## PA2171 (Hemerythrin-like domain-containing protein), Pseudomonas aeruginosa

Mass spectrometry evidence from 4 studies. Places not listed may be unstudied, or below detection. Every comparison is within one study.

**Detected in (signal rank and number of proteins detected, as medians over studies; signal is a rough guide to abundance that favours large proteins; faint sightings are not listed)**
cultured cells: #1900 of 3300 (2 studies, 1400 to 2500)

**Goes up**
10 µM D3 vs DMSO [Pseudomonas aeruginosa PAO1 cells]: 2.6× (n=4)

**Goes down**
oxaborole-resistant mutant 5 vs wild type [Pseudomonas aeruginosa cultured in LB medium to early stationary phase]: 2.4× (n=4)
oxaborole-resistant mutant 7 vs wild type [Pseudomonas aeruginosa cultured in LB medium to early stationary phase]: 2.4× (n=4)
oxaborole-resistant mutant 10 vs wild type [Pseudomonas aeruginosa cultured in LB medium to early stationary phase]: 2.6× (n=4)
oxaborole-resistant mutant 11 vs wild type [Pseudomonas aeruginosa cultured in LB medium to early stationary phase]: 4.7× (n=4)

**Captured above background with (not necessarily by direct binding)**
heme probe IW02 vs DMSO [probe-labelled, biotin-enriched proteins from Pseudomonas aeruginosa PAO1 cells]: 2.3× (n=4)